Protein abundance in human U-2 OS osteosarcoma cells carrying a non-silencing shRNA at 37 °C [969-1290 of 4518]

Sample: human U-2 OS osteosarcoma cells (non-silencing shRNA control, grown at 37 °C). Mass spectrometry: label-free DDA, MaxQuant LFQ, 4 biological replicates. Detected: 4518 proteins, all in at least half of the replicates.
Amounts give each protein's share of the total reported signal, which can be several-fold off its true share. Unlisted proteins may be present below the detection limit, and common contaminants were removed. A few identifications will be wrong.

969. IPO9, Importin-9 [Q96P70]: 150 ppm
970. IMPA1, Inositol monophosphatase 1 [P29218]: 150 ppm
971. GLG1, Golgi apparatus protein 1 [Q92896]: 150 ppm
972. FTO, Alpha-ketoglutarate-dependent dioxygenase FTO [Q9C0B1]: 150 ppm
973. TMX1, Thioredoxin-related transmembrane protein 1 [Q9H3N1]: 150 ppm
974. COPS2, COP9 signalosome complex subunit 2 [P61201]: 150 ppm
975. SF3A3, Splicing factor 3A subunit 3 [Q12874]: 150 ppm
976. MPST, 3-mercaptopyruvate sulfurtransferase [P25325]: 150 ppm
977. SRPK1, SRSF protein kinase 1 [Q96SB4]: 150 ppm
978. FLOT2, Flotillin-2 [Q14254]: 150 ppm
979. COX5B, Cytochrome c oxidase subunit 5B, mitochondrial [P10606]: 150 ppm
980. ATAD3A, ATPase family AAA domain-containing protein 3A [Q9NVI7]: 150 ppm
981. MOV10, Helicase MOV-10 [Q9HCE1]: 150 ppm
982. RPL36A, Large ribosomal subunit protein eL42 [P83881]: 150 ppm
983. S100A13, Protein S100-A13 [Q99584]: 150 ppm
984. SFXN3, Sideroflexin-3 [Q9BWM7]: 150 ppm
985. PCNP, PEST proteolytic signal-containing nuclear protein [Q8WW12]: 150 ppm
986. PALS2, Protein PALS2 [Q9NZW5]: 150 ppm
987. DKC1, H/ACA ribonucleoprotein complex subunit DKC1 [O60832]: 150 ppm
988. SNRPG/SNRPGP15, Small nuclear ribonucleoprotein G [P62308]: 150 ppm
989. TPD52L2, Tumor protein D54 [O43399]: 150 ppm
990. HAT1, Histone acetyltransferase type B catalytic subunit [O14929]: 150 ppm
991. CTNND1, Catenin delta-1 [O60716]: 150 ppm
992. PEPD, Xaa-Pro dipeptidase [P12955]: 150 ppm
993. PTGES3, Prostaglandin E synthase 3 [Q15185]: 150 ppm
994. PNP, Purine nucleoside phosphorylase [P00491]: 150 ppm
995. LARP1, La-related protein 1 [Q6PKG0]: 150 ppm
996. MTHFD2, Bifunctional methylenetetrahydrofolate dehydrogenase/cyclohydrolase, mitochondrial [P13995]: 150 ppm
997. AP3B1, AP-3 complex subunit beta-1 [O00203]: 150 ppm
998. DDX27, Probable ATP-dependent RNA helicase DDX27 [Q96GQ7]: 150 ppm
999. ITGB5, Integrin beta-5 [P18084]: 150 ppm
1000. MYO6, Unconventional myosin-VI [Q9UM54]: 150 ppm
1001. CCDC6, Coiled-coil domain-containing protein 6 [Q16204]: 150 ppm
1002. DNAJC9, DnaJ homolog subfamily C member 9 [Q8WXX5]: 150 ppm
1003. TUBA1B, Tubulin alpha-1B chain [P68363]: 150 ppm
1004. ATP5PO, ATP synthase peripheral stalk subunit OSCP, mitochondrial [P48047]: 150 ppm
1005. GLS, Glutaminase kidney isoform, mitochondrial [O94925]: 150 ppm
1006. TMED2, Transmembrane emp24 domain-containing protein 2 [Q15363]: 150 ppm
1007. RBM39, RNA-binding protein 39 [Q14498]: 150 ppm
1008. SAE1, SUMO-activating enzyme subunit 1 [Q9UBE0]: 150 ppm
1009. MAN2B1, Lysosomal alpha-mannosidase [O00754]: 150 ppm
1010. GNS, N-acetylglucosamine-6-sulfatase [P15586]: 150 ppm
1011. CAPNS1, Calpain small subunit 1 [P04632]: 150 ppm
1012. SDF4, 45 kDa calcium-binding protein [Q9BRK5]: 150 ppm
1013. PTK7, Inactive tyrosine-protein kinase 7 [Q13308]: 150 ppm
1014. SLTM, SAFB-like transcription modulator [Q9NWH9]: 150 ppm
1015. TFG, Protein TFG [Q92734]: 150 ppm
1016. ANP32E, Acidic leucine-rich nuclear phosphoprotein 32 family member E [Q9BTT0]: 150 ppm
1017. DBNL, Drebrin-like protein [Q9UJU6]: 150 ppm
1018. HMGN5, High mobility group nucleosome-binding domain-containing protein 5 [P82970]: 150 ppm
1019. TBCA, Tubulin-specific chaperone A [O75347]: 150 ppm
1020. CAPN1, Calpain-1 catalytic subunit [P07384]: 150 ppm
1021. CRYBB1, Beta-crystallin B1 [P53674]: 140 ppm
1022. RBM25, RNA-binding protein 25 [P49756]: 140 ppm
1023. NUP155, Nuclear pore complex protein Nup155 [O75694]: 140 ppm
1024. HIBADH, 3-hydroxyisobutyrate dehydrogenase, mitochondrial [P31937]: 140 ppm
1025. EIF2AK2, Interferon-induced, double-stranded RNA-activated protein kinase [P19525]: 140 ppm
1026. PGM3, Phosphoacetylglucosamine mutase [O95394]: 140 ppm
1027. RRP12, RRP12-like protein [Q5JTH9]: 140 ppm
1028. YKT6, Synaptobrevin homolog YKT6 [O15498]: 140 ppm
1029. SNRPE, Small nuclear ribonucleoprotein E [P62304]: 140 ppm
1030. ATP2B1, Plasma membrane calcium-transporting ATPase 1 [P20020]: 140 ppm
1031. UFL1, E3 UFM1-protein ligase 1 [O94874]: 140 ppm
1032. BCAT1, Branched-chain-amino-acid aminotransferase, cytosolic [P54687]: 140 ppm
1033. NECTIN2, Nectin-2 [Q92692]: 140 ppm
1034. SF1, Splicing factor 1 [Q15637]: 140 ppm
1035. NANS, N-acetylneuraminate-9-phosphate synthase [Q9NR45]: 140 ppm
1036. ARL8B, ADP-ribosylation factor-like protein 8B [Q9NVJ2]: 140 ppm
1037. BSG, Basigin [P35613]: 140 ppm
1038. XPNPEP1, Xaa-Pro aminopeptidase 1 [Q9NQW7]: 140 ppm
1039. GPD2, Glycerol-3-phosphate dehydrogenase, mitochondrial [P43304]: 140 ppm
1040. SLIRP, SRA stem-loop-interacting RNA-binding protein, mitochondrial [Q9GZT3]: 140 ppm
1041. NCAPG, Condensin complex subunit 3 [Q9BPX3]: 140 ppm
1042. PLOD2, Procollagen-lysine,2-oxoglutarate 5-dioxygenase 2 [O00469]: 140 ppm
1043. USP10, Ubiquitin carboxyl-terminal hydrolase 10 [Q14694]: 140 ppm
1044. NHLRC2, NHL repeat-containing protein 2 [Q8NBF2]: 140 ppm
1045. OXCT1, Succinyl-CoA:3-ketoacid coenzyme A transferase 1, mitochondrial [P55809]: 140 ppm
1046. GSS, Glutathione synthetase [P48637]: 140 ppm
1047. SNRPA1, U2 small nuclear ribonucleoprotein A' [P09661]: 140 ppm
1048. IST1, IST1 homolog [P53990]: 140 ppm
1049. MAGEB2, Melanoma-associated antigen B2 [O15479]: 140 ppm
1050. GBF1, Golgi-specific brefeldin A-resistance guanine nucleotide exchange factor 1 [Q92538]: 140 ppm
1051. RPS27L, Ribosomal protein eS27-like [Q71UM5]: 140 ppm
1052. STAU1, Double-stranded RNA-binding protein Staufen homolog 1 [O95793]: 140 ppm
1053. HADH, Hydroxyacyl-coenzyme A dehydrogenase, mitochondrial [Q16836]: 140 ppm
1054. AIFM1, Apoptosis-inducing factor 1, mitochondrial [O95831]: 140 ppm
1055. RBM12, RNA-binding protein 12 [Q9NTZ6]: 140 ppm
1056. SNX2, Sorting nexin-2 [O60749]: 140 ppm
1057. GTF3C5, General transcription factor 3C polypeptide 5 [Q9Y5Q8]: 140 ppm
1058. PSMB8, Proteasome subunit beta type-8 [P28062]: 140 ppm
1059. SCP2, Sterol carrier protein 2 [P22307]: 140 ppm
1060. ITGA2, Integrin alpha-2 [P17301]: 140 ppm
1061. TUBB4A, Tubulin beta-4A chain [P04350]: 140 ppm
1062. ACOT2/ACOT1, Acyl-coenzyme A thioesterase 2, mitochondrial [P49753]: 140 ppm
1063. PRPS2, Ribose-phosphate pyrophosphokinase 2 [P11908]: 140 ppm
1064. ME2, NAD-dependent malic enzyme, mitochondrial [P23368]: 140 ppm
1065. PRMT5, Protein arginine N-methyltransferase 5 [O14744]: 140 ppm
1066. RFC4, Replication factor C subunit 4 [P35249]: 140 ppm
1067. FUS, RNA-binding protein FUS [P35637]: 140 ppm
1068. PSMD5, 26S proteasome non-ATPase regulatory subunit 5 [Q16401]: 140 ppm
1069. PSMD14, 26S proteasome non-ATPase regulatory subunit 14 [O00487]: 140 ppm
1070. SARNP, SAP domain-containing ribonucleoprotein [P82979]: 140 ppm
1071. PFDN6, Prefoldin subunit 6 [O15212]: 140 ppm
1072. SCRIB, Protein scribble homolog [Q14160]: 140 ppm
1073. RCC2, Protein RCC2 [Q9P258]: 140 ppm
1074. PGAM5, Serine/threonine-protein phosphatase PGAM5, mitochondrial [Q96HS1]: 140 ppm
1075. TRIM25, E3 ubiquitin/ISG15 ligase TRIM25 [Q14258]: 140 ppm
1076. LYPLA2, Acyl-protein thioesterase 2 [O95372]: 140 ppm
1077. CUTA, Protein CutA [O60888]: 140 ppm
1078. SUMF2, Inactive C-alpha-formylglycine-generating enzyme 2 [Q8NBJ7]: 140 ppm
1079. EWSR1, RNA-binding protein EWS [Q01844]: 140 ppm
1080. VPS29, Vacuolar protein sorting-associated protein 29 [Q9UBQ0]: 140 ppm
1081. UBAP2L, Ubiquitin-associated protein 2-like [Q14157]: 140 ppm
1082. WDR12, Ribosome biogenesis protein WDR12 [Q9GZL7]: 130 ppm
1083. KPNA3, Importin subunit alpha-4 [O00505]: 130 ppm
1084. EMC1, ER membrane protein complex subunit 1 [Q8N766]: 130 ppm
1085. NFKB2, Nuclear factor NF-kappa-B p100 subunit [Q00653]: 130 ppm
1086. ARPC1B, Actin-related protein 2/3 complex subunit 1B [O15143]: 130 ppm
1087. DIABLO, Diablo IAP-binding mitochondrial protein [Q9NR28]: 130 ppm
1088. SURF4, Surfeit locus protein 4 [O15260]: 130 ppm
1089. DDX42, ATP-dependent RNA helicase DDX42 [Q86XP3]: 130 ppm
1090. DLST, Dihydrolipoyllysine-residue succinyltransferase component of 2-oxoglutarate dehydrogenase complex, mitochondrial [P36957]: 130 ppm
1091. VAPB, Vesicle-associated membrane protein-associated protein B/C [O95292]: 130 ppm
1092. VPS13C, Intermembrane lipid transfer protein VPS13C [Q709C8]: 130 ppm
1093. MTHFD1L, Monofunctional C1-tetrahydrofolate synthase, mitochondrial [Q6UB35]: 130 ppm
1094. H1-1, Histone H1.1 [Q02539]: 130 ppm
1095. SCFD1, Sec1 family domain-containing protein 1 [Q8WVM8]: 130 ppm
1096. CAVIN1, Caveolae-associated protein 1 [Q6NZI2]: 130 ppm
1097. PDLIM4, PDZ and LIM domain protein 4 [P50479]: 130 ppm
1098. SUCLG1, Succinate--CoA ligase [ADP/GDP-forming] subunit alpha, mitochondrial [P53597]: 130 ppm
1099. MTA2, Metastasis-associated protein MTA2 [O94776]: 130 ppm
1100. U2AF1, Splicing factor U2AF 35 kDa subunit [Q01081]: 130 ppm
1101. PCBD1, Pterin-4-alpha-carbinolamine dehydratase [P61457]: 130 ppm
1102. PDPR, Pyruvate dehydrogenase phosphatase regulatory subunit, mitochondrial [Q8NCN5]: 130 ppm
1103. SNX1, Sorting nexin-1 [Q13596]: 130 ppm
1104. DEK, Protein DEK [P35659]: 130 ppm
1105. CD2AP, CD2-associated protein [Q9Y5K6]: 130 ppm
1106. STT3A, Dolichyl-diphosphooligosaccharide--protein glycosyltransferase subunit STT3A [P46977]: 130 ppm
1107. ACTL6A, Actin-like protein 6A [O96019]: 130 ppm
1108. PAPSS1, Bifunctional 3'-phosphoadenosine 5'-phosphosulfate synthase 1 [O43252]: 130 ppm
1109. CAT, Catalase [P04040]: 130 ppm
1110. DDX46, Probable ATP-dependent RNA helicase DDX46 [Q7L014]: 130 ppm
1111. DYNC1LI1, Cytoplasmic dynein 1 light intermediate chain 1 [Q9Y6G9]: 130 ppm
1112. RBM3, RNA-binding protein 3 [P98179]: 130 ppm
1113. PIGT, GPI-anchor transamidase component PIGT [Q969N2]: 130 ppm
1114. AP1M1, AP-1 complex subunit mu-1 [Q9BXS5]: 130 ppm
1115. HM13, Signal peptide peptidase [Q8TCT9]: 130 ppm
1116. SNX3, Sorting nexin-3 [O60493]: 130 ppm
1117. DDX47, Probable ATP-dependent RNA helicase DDX47 [Q9H0S4]: 130 ppm
1118. CTSC, Dipeptidyl peptidase 1 [P53634]: 130 ppm
1119. CTNNB1, Catenin beta-1 [P35222]: 130 ppm
1120. PFDN1, Prefoldin subunit 1 [O60925]: 130 ppm
1121. CKMT1A, Creatine kinase U-type, mitochondrial [P12532]: 130 ppm
1122. CNOT1, CCR4-NOT transcription complex subunit 1 [A5YKK6]: 130 ppm
1123. ECH1, Delta(3,5)-Delta(2,4)-dienoyl-CoA isomerase, mitochondrial [Q13011]: 130 ppm
1124. LRP1, Prolow-density lipoprotein receptor-related protein 1 [Q07954]: 130 ppm
1125. S100A16, Protein S100-A16 [Q96FQ6]: 130 ppm
1126. SYNE1, Nesprin-1 [Q8NF91]: 130 ppm
1127. PPID, Peptidyl-prolyl cis-trans isomerase D [Q08752]: 130 ppm
1128. PPP2CA/PPP2CB, Serine/threonine-protein phosphatase 2A catalytic subunit alpha isoform [P67775]: 130 ppm
1129. GTPBP4, GTP-binding protein 4 [Q9BZE4]: 130 ppm
1130. PIGS, GPI-anchor transamidase component PIGS [Q96S52]: 130 ppm
1131. PSMB6, Proteasome subunit beta type-6 [P28072]: 130 ppm
1132. PABPC4, Polyadenylate-binding protein 4 [Q13310]: 130 ppm
1133. TIGAR, Fructose-2,6-bisphosphatase TIGAR [Q9NQ88]: 130 ppm
1134. IARS2, Isoleucine--tRNA ligase, mitochondrial [Q9NSE4]: 120 ppm
1135. HPRT1, Hypoxanthine-guanine phosphoribosyltransferase [P00492]: 120 ppm
1136. GTF3C1, General transcription factor 3C polypeptide 1 [Q12789]: 120 ppm
1137. DUSP3, Dual specificity protein phosphatase 3 [P51452]: 120 ppm
1138. MACROH2A2, Core histone macro-H2A.2 [Q9P0M6]: 120 ppm
1139. NSDHL, Sterol-4-alpha-carboxylate 3-dehydrogenase, decarboxylating [Q15738]: 120 ppm
1140. AFDN, Afadin [P55196]: 120 ppm
1141. NPM3, Nucleoplasmin-3 [O75607]: 120 ppm
1142. PFDN2, Prefoldin subunit 2 [Q9UHV9]: 120 ppm
1143. DIAPH1, Protein diaphanous homolog 1 [O60610]: 120 ppm
1144. CEBPZ, CCAAT/enhancer-binding protein zeta [Q03701]: 120 ppm
1145. UBQLN1, Ubiquilin-1 [Q9UMX0]: 120 ppm
1146. CSTF2, Cleavage stimulation factor subunit 2 [P33240]: 120 ppm
1147. UMPS, Uridine 5'-monophosphate synthase [P11172]: 120 ppm
1148. BZW2, eIF5-mimic protein 1 [Q9Y6E2]: 120 ppm
1149. TP53I3, Quinone oxidoreductase PIG3 [Q53FA7]: 120 ppm
1150. CD9, CD9 antigen [P21926]: 120 ppm
1151. MRE11, Double-strand break repair protein MRE11 [P49959]: 120 ppm
1152. TM9SF2, Transmembrane 9 superfamily member 2 [Q99805]: 120 ppm
1153. TMED4, Transmembrane emp24 domain-containing protein 4 [Q7Z7H5]: 120 ppm
1154. DYNLL1/DYNLL2, Dynein light chain 1, cytoplasmic [P63167]: 120 ppm
1155. RRM2B, Ribonucleoside-diphosphate reductase subunit M2 B [Q7LG56]: 120 ppm
1156. POLR2B, DNA-directed RNA polymerase II subunit RPB2 [P30876]: 120 ppm
1157. CSRP1, Cysteine and glycine-rich protein 1 [P21291]: 120 ppm
1158. RFC5, Replication factor C subunit 5 [P40937]: 120 ppm
1159. TP53BP1, TP53-binding protein 1 [Q12888]: 120 ppm
1160. COPS4, COP9 signalosome complex subunit 4 [Q9BT78]: 120 ppm
1161. SEPTIN10, Septin-10 [Q9P0V9]: 120 ppm
1162. SERPINB6, Serpin B6 [P35237]: 120 ppm
1163. TIMM44, Mitochondrial import inner membrane translocase subunit TIM44 [O43615]: 120 ppm
1164. ZYX, Zyxin [Q15942]: 120 ppm
1165. MTDH, Protein LYRIC [Q86UE4]: 120 ppm
1166. PDS5B, Sister chromatid cohesion protein PDS5 homolog B [Q9NTI5]: 120 ppm
1167. GLOD4, Glyoxalase domain-containing protein 4 [Q9HC38]: 120 ppm
1168. SLC2A1, Solute carrier family 2, facilitated glucose transporter member 1 [P11166]: 120 ppm
1169. DDAH2, Putative hydrolase DDAH2 [O95865]: 120 ppm
1170. PGRMC1, Membrane-associated progesterone receptor component 1 [O00264]: 120 ppm
1171. GNG12, Guanine nucleotide-binding protein G(I)/G(S)/G(O) subunit gamma-12 [Q9UBI6]: 120 ppm
1172. GMFB, Glia maturation factor beta [P60983]: 120 ppm
1173. HARS1, Histidine--tRNA ligase, cytoplasmic [P12081]: 120 ppm
1174. GRSF1, G-rich sequence factor 1 [Q12849]: 120 ppm
1175. BAZ1B, Tyrosine-protein kinase BAZ1B [Q9UIG0]: 120 ppm
1176. ELP1, Elongator complex protein 1 [O95163]: 120 ppm
1177. IFI16, Gamma-interferon-inducible protein 16 [Q16666]: 120 ppm
1178. SIN3A, Paired amphipathic helix protein Sin3a [Q96ST3]: 120 ppm
1179. OXSR1, Serine/threonine-protein kinase OSR1 [O95747]: 120 ppm
1180. MTPN, Myotrophin [P58546]: 120 ppm
1181. NAA15, N-alpha-acetyltransferase 15, NatA auxiliary subunit [Q9BXJ9]: 120 ppm
1182. EDF1, Endothelial differentiation-related factor 1 [O60869]: 120 ppm
1183. ACSL3, Fatty acid CoA ligase Acsl3 [O95573]: 120 ppm
1184. PAK1, Serine/threonine-protein kinase PAK 1 [Q13153]: 120 ppm
1185. RPS27, Small ribosomal subunit protein eS27 [P42677]: 120 ppm
1186. PRPF6, Pre-mRNA-processing factor 6 [O94906]: 120 ppm
1187. GET3, ATPase GET3 [O43681]: 110 ppm
1188. NDUFA10, NADH dehydrogenase [ubiquinone] 1 alpha subcomplex subunit 10, mitochondrial [O95299]: 110 ppm
1189. BLMH, Bleomycin hydrolase [Q13867]: 110 ppm
1190. SAMM50, Sorting and assembly machinery component 50 homolog [Q9Y512]: 110 ppm
1191. COPS3, COP9 signalosome complex subunit 3 [Q9UNS2]: 110 ppm
1192. BTF3L4, Transcription factor BTF3 homolog 4 [Q96K17]: 110 ppm
1193. APOL2, Apolipoprotein L2 [Q9BQE5]: 110 ppm
1194. VPS4B, Vacuolar protein sorting-associated protein 4B [O75351]: 110 ppm
1195. DHX30, ATP-dependent RNA helicase DHX30 [Q7L2E3]: 110 ppm
1196. SMS, Spermine synthase [P52788]: 110 ppm
1197. TM9SF3, Transmembrane 9 superfamily member 3 [Q9HD45]: 110 ppm
1198. SNU13, NHP2-like protein 1 [P55769]: 110 ppm
1199. EIF4A2, Eukaryotic initiation factor 4A-II [Q14240]: 110 ppm
1200. IDH3B, Isocitrate dehydrogenase [NAD] subunit beta, mitochondrial [O43837]: 110 ppm
1201. TCERG1, Transcription elongation regulator 1 [O14776]: 110 ppm
1202. ACP1, Low molecular weight phosphotyrosine protein phosphatase [P24666]: 110 ppm
1203. M6PR, Cation-dependent mannose-6-phosphate receptor [P20645]: 110 ppm
1204. BAG3, BAG family molecular chaperone regulator 3 [O95817]: 110 ppm
1205. PAFAH1B2, Platelet-activating factor acetylhydrolase IB subunit alpha2 [P68402]: 110 ppm
1206. SRSF9, Serine/arginine-rich splicing factor 9 [Q13242]: 110 ppm
1207. RMDN1, Regulator of microtubule dynamics protein 1 [Q96DB5]: 110 ppm
1208. COX6A1, Cytochrome c oxidase subunit 6A1, mitochondrial [P12074]: 110 ppm
1209. BOP1, Ribosome biogenesis protein BOP1 [Q14137]: 110 ppm
1210. RCN3, Reticulocalbin-3 [Q96D15]: 110 ppm
1211. DNAJC7, DnaJ homolog subfamily C member 7 [Q99615]: 110 ppm
1212. SAMHD1, Deoxynucleoside triphosphate triphosphohydrolase SAMHD1 [Q9Y3Z3]: 110 ppm
1213. FKBP2, Peptidyl-prolyl cis-trans isomerase FKBP2 [P26885]: 110 ppm
1214. USP39, Ubiquitin carboxyl-terminal hydrolase 39 [Q53GS9]: 110 ppm
1215. CSNK2A2, Casein kinase II subunit alpha' [P19784]: 110 ppm
1216. ACOX1, Peroxisomal acyl-coenzyme A oxidase 1 [Q15067]: 110 ppm
1217. ATP5MG, ATP synthase F(0) complex subunit g, mitochondrial [O75964]: 110 ppm
1218. PRPF40A, Pre-mRNA-processing factor 40 homolog A [O75400]: 110 ppm
1219. FAM50A, Protein FAM50A [Q14320]: 110 ppm
1220. PTPN1, Tyrosine-protein phosphatase non-receptor type 1 [P18031]: 110 ppm
1221. PAPSS2, Bifunctional 3'-phosphoadenosine 5'-phosphosulfate synthase 2 [O95340]: 110 ppm
1222. PTGFRN, Prostaglandin F2 receptor negative regulator [Q9P2B2]: 110 ppm
1223. SKP1, S-phase kinase-associated protein 1 [P63208]: 110 ppm
1224. LNPEP, Leucyl-cystinyl aminopeptidase [Q9UIQ6]: 110 ppm
1225. TXNDC17, Thioredoxin domain-containing protein 17 [Q9BRA2]: 110 ppm
1226. SMARCA4, SWI/SNF-related matrix-associated actin-dependent regulator of chromatin subfamily A member 4 [P51532]: 110 ppm
1227. PYGB, Glycogen phosphorylase, brain form [P11216]: 110 ppm
1228. H0YC42, Tumor protein D52: 110 ppm
1229. CNN1, Calponin-1 [P51911]: 110 ppm
1230. TIPRL, TIP41-like protein [O75663]: 110 ppm
1231. NUP205, Nuclear pore complex protein Nup205 [Q92621]: 110 ppm
1232. SYMPK, Symplekin [Q92797]: 110 ppm
1233. HSPG2, Basement membrane-specific heparan sulfate proteoglycan core protein [P98160]: 110 ppm
1234. UBXN1, UBX domain-containing protein 1 [Q04323]: 110 ppm
1235. SNRPB/SNRPN, Small nuclear ribonucleoprotein-associated proteins B and B' [P14678]: 110 ppm
1236. IKBIP, Inhibitor of nuclear factor kappa-B kinase-interacting protein [Q70UQ0]: 110 ppm
1237. LETM1, Mitochondrial proton/calcium exchanger protein [O95202]: 110 ppm
1238. RAC1/RAC3, Ras-related C3 botulinum toxin substrate 1 [P63000]: 110 ppm
1239. FMC1/LUC7L2, Protein FMC1 homolog [Q96HJ9]: 110 ppm
1240. ARL6IP5, PRA1 family protein 3 [O75915]: 110 ppm
1241. MAT2B, Methionine adenosyltransferase 2 subunit beta [Q9NZL9]: 110 ppm
1242. AP2M1, AP-2 complex subunit mu [Q96CW1]: 110 ppm
1243. STRN, Striatin [O43815]: 110 ppm
1244. EHD4, EH domain-containing protein 4 [Q9H223]: 110 ppm
1245. CEMIP2, Cell surface hyaluronidase CEMIP2 [Q9UHN6]: 110 ppm
1246. PPP1R7, Protein phosphatase 1 regulatory subunit 7 [Q15435]: 110 ppm
1247. RAB18, Ras-related protein Rab-18 [Q9NP72]: 110 ppm
1248. RSU1, Ras suppressor protein 1 [Q15404]: 110 ppm
1249. CDV3, Protein CDV3 homolog [Q9UKY7]: 110 ppm
1250. CORO1B, Coronin-1B [Q9BR76]: 110 ppm
1251. NDUFA4, Cytochrome c oxidase subunit NDUFA4 [O00483]: 110 ppm
1252. EBNA1BP2, Probable rRNA-processing protein EBP2 [Q99848]: 100 ppm
1253. SH3GLB1, Endophilin-B1 [Q9Y371]: 100 ppm
1254. MMUT, Methylmalonyl-CoA mutase, mitochondrial [P22033]: 100 ppm
1255. NAE1, NEDD8-activating enzyme E1 regulatory subunit [Q13564]: 100 ppm
1256. NAGK, N-acetyl-D-glucosamine kinase [Q9UJ70]: 100 ppm
1257. SYNPO, Synaptopodin [Q8N3V7]: 100 ppm
1258. WARS1, Tryptophan--tRNA ligase, cytoplasmic [P23381]: 100 ppm
1259. ERC1, ELKS/Rab6-interacting/CAST family member 1 [Q8IUD2]: 100 ppm
1260. NIBAN2, Protein Niban 2 [Q96TA1]: 100 ppm
1261. EIF2B1, Translation initiation factor eIF2B subunit alpha [Q14232]: 100 ppm
1262. DDX23, Probable ATP-dependent RNA helicase DDX23 [Q9BUQ8]: 100 ppm
1263. ARFGAP1, ADP-ribosylation factor GTPase-activating protein 1 [Q8N6T3]: 100 ppm
1264. LTN1, E3 ubiquitin-protein ligase listerin [O94822]: 100 ppm
1265. MESD, LRP chaperone MESD [Q14696]: 100 ppm
1266. NAGA, Alpha-N-acetylgalactosaminidase [P17050]: 100 ppm
1267. MMS19, MMS19 nucleotide excision repair protein homolog [Q96T76]: 100 ppm
1268. RPL30, Large ribosomal subunit protein eL30 [P62888]: 100 ppm
1269. OCIAD2, OCIA domain-containing protein 2 [Q56VL3]: 100 ppm
1270. PNPO, Pyridoxine-5'-phosphate oxidase [Q9NVS9]: 100 ppm
1271. TBCB, Tubulin-folding cofactor B [Q99426]: 100 ppm
1272. ERLIN2, Erlin-2 [O94905]: 100 ppm
1273. GEMIN5, Gem-associated protein 5 [Q8TEQ6]: 100 ppm
1274. CTBP1, C-terminal-binding protein 1 [Q13363]: 100 ppm
1275. PRKAG1, 5'-AMP-activated protein kinase subunit gamma-1 [P54619]: 100 ppm
1276. DERL1, Derlin-1 [Q9BUN8]: 100 ppm
1277. UBE2V1, Ubiquitin-conjugating enzyme E2 variant 1 [Q13404]: 100 ppm
1278. PDGFRB, Platelet-derived growth factor receptor beta [P09619]: 100 ppm
1279. EHD1, EH domain-containing protein 1 [Q9H4M9]: 100 ppm
1280. CPSF1, Cleavage and polyadenylation specificity factor subunit 1 [Q10570]: 100 ppm
1281. TSNAX, Translin-associated protein X [Q99598]: 100 ppm
1282. PTPN23, Tyrosine-protein phosphatase non-receptor type 23 [Q9H3S7]: 100 ppm
1283. HMGCS1, Hydroxymethylglutaryl-CoA synthase, cytoplasmic [Q01581]: 100 ppm
1284. EMD, Emerin [P50402]: 100 ppm
1285. TBRG4, FAST kinase domain-containing protein 4 [Q969Z0]: 100 ppm
1286. KIF4A, Chromosome-associated kinesin KIF4A [O95239]: 100 ppm
1287. ZNF207, BUB3-interacting and GLEBS motif-containing protein ZNF207 [O43670]: 100 ppm
1288. POLD1, DNA polymerase delta catalytic subunit [P28340]: 100 ppm
1289. TRMT10C, tRNA methyltransferase 10 homolog C [Q7L0Y3]: 100 ppm
1290. NUP214, Nuclear pore complex protein Nup214 [P35658]: 100 ppm